== Streptavidin pull-down of endogenously biotin-tagged RPN1 versus untagged control in human HCT116 colon carcinoma cells, without crosslinking ==

RPN1 (gene PSMD2) is a scaffold subunit of the 19S regulatory particle, the part of the 26S proteasome that recognises, unfolds and feeds ubiquitinated substrates into the 20S proteolytic core. Here a biotinylation tag was knocked into the endogenous RPN1 gene of HCT116 cells by CRISPR/Cas9 editing. Proteasomes were captured from cell lysates on streptavidin beads, and wild-type HCT116 cells processed the same way served as the background control. No in-cell crosslinker was used, so the pull-down mainly retains complexes stable enough to survive lysis and washing.

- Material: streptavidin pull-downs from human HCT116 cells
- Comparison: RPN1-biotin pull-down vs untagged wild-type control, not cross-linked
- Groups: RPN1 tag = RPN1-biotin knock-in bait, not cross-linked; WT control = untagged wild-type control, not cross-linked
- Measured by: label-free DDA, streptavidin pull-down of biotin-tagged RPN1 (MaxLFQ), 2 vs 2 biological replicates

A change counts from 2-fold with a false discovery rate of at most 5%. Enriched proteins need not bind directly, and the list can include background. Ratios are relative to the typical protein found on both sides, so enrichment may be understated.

Of 1228 proteins tested, 91 were enriched.

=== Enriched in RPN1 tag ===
- PSMC6 – 26S proteasome regulatory subunit 10B  3200×, 2/2 agree, q=5e-08
- ADRM1 – Proteasomal ubiquitin receptor ADRM1  2900×, 2/2 agree, q=2e-08
- PSMC3 – 26S proteasome regulatory subunit 6A  2800×, 2/2 agree, q=5e-07
- PSMD1 – 26S proteasome non-ATPase regulatory subunit 1  2600×, 2/2 agree, q=6e-08
- PSMD6 – 26S proteasome non-ATPase regulatory subunit 6  2400×, 2/2 agree, q=2e-08
- PSMD11 – 26S proteasome non-ATPase regulatory subunit 11  2400×, 2/2 agree, q=2e-08
- PSMD13 – 26S proteasome non-ATPase regulatory subunit 13  2200×, 2/2 agree, q=2e-08
- PSMD12 – 26S proteasome non-ATPase regulatory subunit 12  2100×, 2/2 agree, q=2e-08
- PSMC5 – 26S proteasome regulatory subunit 8  2000×, 2/2 agree, q=2e-08
- PSMD7 – 26S proteasome non-ATPase regulatory subunit 7  1800×, 2/2 agree, q=1e-07
- PSMD8 – 26S proteasome non-ATPase regulatory subunit 8  1700×, 2/2 agree, q=3e-08
- PSMC4 – 26S proteasome regulatory subunit 6B  1600×, 2/2 agree, q=2e-08
- PSMD3 – 26S proteasome non-ATPase regulatory subunit 3  1600×, 2/2 agree, q=2e-08
- PSMC2 – 26S proteasome regulatory subunit 7  1600×, 2/2 agree, q=6e-08
- PSMC1 – 26S proteasome regulatory subunit 4  1500×, 2/2 agree, q=2e-08
- PSMD2 – 26S proteasome non-ATPase regulatory subunit 2  1400×, 2/2 agree, q=6e-08
- PSMB4 – Proteasome subunit beta type-4  1400×, 2/2 agree, q=6e-07
- PSMD14 – 26S proteasome non-ATPase regulatory subunit 14  1300×, 2/2 agree, q=2e-08
- PSMD4 – 26S proteasome non-ATPase regulatory subunit 4  1300×, 2/2 agree, q=2e-08
- PSMB6 – Proteasome subunit beta type-6  1200×, 2/2 agree, q=3e-07
- PSMD5 – 26S proteasome non-ATPase regulatory subunit 5  1200×, 2/2 agree, q=2e-08
- PSMB3 – Proteasome subunit beta type-3  860×, 2/2 agree, q=4e-07
- PSMA7 – Proteasome subunit alpha type-7  690×, 2/2 agree, q=2e-08
- PSMB7 – Proteasome subunit beta type-7  680×, 2/2 agree, q=4e-08
- PSMB1 – Proteasome subunit beta type-1  660×, 2/2 agree, q=5e-08
- PSMA2 – Proteasome subunit alpha type-2  590×, 2/2 agree, q=2e-08
- PSMB2 – Proteasome subunit beta type-2  590×, 2/2 agree, q=2e-08
- PSMA5 – Proteasome subunit alpha type-5  560×, 2/2 agree, q=2e-08
- PSMA6 – Proteasome subunit alpha type-6  520×, 2/2 agree, q=2e-08
- PSMA4 – Proteasome subunit alpha type-4  490×, 2/2 agree, q=2e-08
- PSMB5 – Proteasome subunit beta type-5  410×, 2/2 agree, q=5e-08
- PSMA1 – Proteasome subunit alpha type-1  400×, 2/2 agree, q=8e-08
- PSMA3 – Proteasome subunit alpha type-3  230×, 2/2 agree, q=3e-08
- UBA5 – Ubiquitin-like modifier-activating enzyme 5  66×, 2/2 agree, q=2e-06
- RPS27A – Ubiquitin-ribosomal protein eS31 fusion protein  37×, 2/2 agree, q=4e-07
- PITHD1 – PITH domain-containing protein 1  18×, 2/2 agree, q=0.01
- PSMG1 – Proteasome assembly chaperone 1  12×, 2/2 agree, q=4e-05
- PSMG2 – Proteasome assembly chaperone 2  11×, 2/2 agree, q=4e-05
- UCHL5 – Ubiquitin carboxyl-terminal hydrolase isozyme L5  10×, 2/2 agree, q=2e-05
- PSME3 – Proteasome activator complex subunit 3  6.8×, 2/2 agree, q=4e-05
- PSME1 – Proteasome activator complex subunit 1  5.3×, 2/2 agree, q=0.0002
- PPIL4 – Peptidyl-prolyl cis-trans isomerase-like 4  5×, 2/2 agree, q=0.0002
- COX6C – Cytochrome c oxidase subunit 6C  4.9×, 2/2 agree, q=0.0008
- POMP – Proteasome maturation protein  4.8×, 2/2 agree, q=0.0002
- TK1 – Thymidine kinase, cytosolic  4.8×, 2/2 agree, q=0.0001
- USP14 – Ubiquitin carboxyl-terminal hydrolase 14  4.7×, 2/2 agree, q=0.008
- CUL1 – Cullin-1  4.5×, 2/2 agree, q=0.0002
- ATAD3B – ATPase family AAA domain-containing protein 3B  4.2×, 2/2 agree, q=0.0008
- NDUFA11 – NADH dehydrogenase [ubiquinone] 1 alpha subcomplex subunit 11  3.9×, 2/2 agree, q=0.0006
- MAGOH – Protein mago nashi homolog  3.7×, 2/2 agree, q=0.0004
- RAD23B – UV excision repair protein RAD23 homolog B  3.4×, 2/2 agree, q=0.0008
- COX15 – Heme A synthase COX15  3.4×, 2/2 agree, q=0.04
- CSDE1 – Cold shock domain-containing protein E1  3.4×, 2/2 agree, q=0.001
- DDX18 – ATP-dependent RNA helicase DDX18  3.4×, 2/2 agree, q=0.01
- ZFAND5 – AN1-type zinc finger protein 5  3.3×, 2/2 agree, q=0.009
- COPZ1 – Coatomer subunit zeta-1  3.2×, 2/2 agree, q=0.002
- GPC1 – Glypican-1  3.2×, 2/2 agree, q=0.0006
- PPFIBP1 – Liprin-beta-1  3.1×, 2/2 agree, q=0.02
- PEPD – Xaa-Pro dipeptidase  3×, 2/2 agree, q=0.007
- GCLM – Glutamate--cysteine ligase regulatory subunit  2.9×, 2/2 agree, q=0.001
- UBE3A – Ubiquitin-protein ligase E3A  2.8×, 2/2 agree, q=0.001
- NME2 – Nucleoside diphosphate kinase B  2.8×, 2/2 agree, q=0.02
- BAG6 – Large proline-rich protein BAG6  2.8×, 2/2 agree, q=0.002
- APOBEC3B – DNA dC->dU-editing enzyme APOBEC-3B  2.7×, 2/2 agree, q=0.008
- PHB1 – Prohibitin 1  2.7×, 2/2 agree, q=0.002
- PDLIM5 – PDZ and LIM domain protein 5  2.5×, 2/2 agree, q=0.004
- AARS1 – Alanine--tRNA ligase, cytoplasmic  2.4×, 2/2 agree, q=0.02
- STRAP – Serine-threonine kinase receptor-associated protein  2.4×, 2/2 agree, q=0.01
- PHB2 – Prohibitin-2  2.3×, 2/2 agree, q=0.003
- HECW1 – E3 ubiquitin-protein ligase HECW1  2.3×, 2/2 agree, q=0.01
- ARG1 – Arginase-1  2.3×, 2/2 agree, q=0.002
- HSPA1A – Heat shock 70 kDa protein 1A  2.3×, 2/2 agree, q=0.01
- KPNA2 – Importin subunit alpha-1  2.3×, 2/2 agree, q=0.007
- ABCF2 – ATP-binding cassette sub-family F member 2  2.2×, 2/2 agree, q=0.03
- THOC3 – THO complex subunit 3  2.2×, 2/2 agree, q=0.007
- CHP1 – Calcineurin B homologous protein 1  2.1×, 2/2 agree, q=0.02
- CDK9 – Cyclin-dependent kinase 9  2.1×, 2/2 agree, q=0.01
- UBE2H – Ubiquitin-conjugating enzyme E2 H  2×, 2/2 agree, q=0.01
- DNAJA1 – DnaJ homolog subfamily A member 1  2×, 2/2 agree, q=0.008

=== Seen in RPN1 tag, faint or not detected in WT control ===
- SDCBP – Syntenin-1  2/2 replicates
- AIFM2 – Ferroptosis suppressor protein 1  2/2 replicates
- PAAF1 – Proteasomal ATPase-associated factor 1  2/2 replicates
- PSMB9 – Proteasome subunit beta type-9  2/2 replicates
- FBXO7 – F-box only protein 7  2/2 replicates
- TJP1 – Tight junction protein 1  2/2 replicates
- PSME4 – Proteasome activator complex subunit 4  2/2 replicates
- CCDC92 – Coiled-coil domain-containing protein 92  2/2 replicates
- HSPBP1 – Hsp70-binding protein 1  2/2 replicates
- PSMB10 – Proteasome subunit beta type-10  2/2 replicates
- UBQLN1 – Ubiquilin-1  2/2 replicates
- AP3S1 – AP-3 complex subunit sigma-1  2/2 replicates

The strongest enrichments are the 19S regulatory particle subunits, the ATPases PSMC1–6 and the non-ATPase PSMD subunits including the bait PSMD2 itself, with 20S core alpha and beta subunits mostly at somewhat lower folds. This fits a bait that sits in the regulatory particle and also captures assembled 26S proteasomes. Also enriched or seen only with the tagged bait are known proteasome partners: the alternative cap PSME4 (PA200), the assembly chaperones PSMD5 and PSMG2, PAAF1, the shuttle factor UBQLN1 and the immunoproteasome subunits PSMB9 and PSMB10. The very large fold changes reflect near-background levels of these proteins in the untagged control rather than precise ratios.